Saccharomyces cerevisiae TOM1, E3 ubiquitin-protein ligase TOM1 [Q03280]

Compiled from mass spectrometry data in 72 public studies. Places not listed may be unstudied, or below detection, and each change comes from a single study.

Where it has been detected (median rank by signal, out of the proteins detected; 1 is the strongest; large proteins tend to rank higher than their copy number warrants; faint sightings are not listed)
* meiotic cells | no. 760 of 2600 (1 study)
* cultured cells | no. 1100 of 3300 (63 studies, middle half 710 to 1600)
* colonies | no. 1600 of 2500 (1 study)

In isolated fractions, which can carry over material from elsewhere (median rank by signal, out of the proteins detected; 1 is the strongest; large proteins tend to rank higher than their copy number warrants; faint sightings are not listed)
* cultured cells, nucleus | no. 100 of 3400 (1 study)
* cultured cells, chromatin | no. 310 of 4300 (2 studies, 81 to 530)
* cultured cells, insoluble fraction | no. 180 of 620 (1 study)
* cultured cells, 24,000 g pellet | no. 830 of 3400 (1 study)
* cultured cells, soluble fraction | no. 740 of 2700 (1 study)
* cultured cells, 12,000 g pellet | no. 970 of 3600 (1 study)
* cultured cells, 1,000 g pellet | no. 1100 of 3900 (1 study)
* cultured cells, 6,000 g pellet | no. 1200 of 4000 (1 study)

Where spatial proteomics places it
* nucleus | yeast cells

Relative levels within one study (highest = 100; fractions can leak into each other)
* fractions of cultured cells: whole 100, carbonate-washed membranes 45, ER membranes, Rtn1 immunoisolation 40, crude membranes 37
* fractions of cultured cells: 1,000 g pellet 100, 24,000 g pellet 86, 6,000 g pellet 81, cytosol 80, down to 78,000 g pellet 49

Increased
* 37 °C for 60 min vs 25 °C, Hsf1-depleted Msn2/4-deleted cells [Saccharomyces cerevisiae cells]: 2.1x (n=3)
* Hsf1 depletion with Msn2/Msn4 deletion vs wild type, at 37 °C for 60 min [Saccharomyces cerevisiae cells]: 2.6x (n=3)
* 0.45 mM H2O2 (15 min) vs untreated, monosome fraction [sucrose gradient fractions of formaldehyde-crosslinked cytoplasmic extracts from Saccharomyces cerevisiae BY4741 cells]: 13x (n=4)
* 41°C for 4 h vs 25°C, in wild-type [Saccharomyces cerevisiae BY4741 cells grown in YPD]: 1.7x (n=3)

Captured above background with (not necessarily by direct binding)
* GFP-Atg11 pull-down vs GFP alone [anti-GFP pull-downs from phosphate-starved Saccharomyces cerevisiae cells]: quantified only in Atg11 with Pho81 (n=4)

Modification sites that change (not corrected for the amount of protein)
* S2185 phosphorylation (Q03280): starvation vs exponential growth [Saccharomyces cerevisiae BY4741 cells]: 2.3x higher (n=2)
* T232 phosphorylation (Q03280): rapamycin for 1 h vs untreated, in npr1 deletion cells [Saccharomyces cerevisiae cells grown in synthetic dextrose complete medium]: 1.7x lower (n=3)
* T232 phosphorylation (Q03280): nitrogen starvation vs exponential growth, wild type [Saccharomyces cerevisiae wild-type cells grown in synthetic dextrose complete medium]: 3.2x lower (n=6)